Coronin (C4B63_16g105) in Trypanosoma cruzi [A0A2V2VPZ0]

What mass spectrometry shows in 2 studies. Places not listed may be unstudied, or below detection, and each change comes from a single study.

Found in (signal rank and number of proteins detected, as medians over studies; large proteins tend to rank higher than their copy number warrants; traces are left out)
- cultured cells (Trypanosoma cruzi with Rattus norvegicus) — rank 400 of 3100 (1 study)
- cultured cells — rank 980 of 3200 (1 study)
- trypomastigotes — rank 1400 of 2300 (1 study)

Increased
- amastigotes vs epimastigotes, in Trypanosoma cruzi Sylvio X10 amastigotes purified from infected H9-C2 cardiomyocyte cultures vs Trypanosoma cruzi Sylvio X10 epimastigotes from axenic culture: 2.8x (n=4)
- cell-derived trypomastigotes vs epimastigotes, in Trypanosoma cruzi Sylvio X10 cell culture-derived trypomastigotes from infected H9-C2 cardiomyocyte cultures vs Trypanosoma cruzi Sylvio X10 epimastigotes from axenic culture: 1.7x (n=4)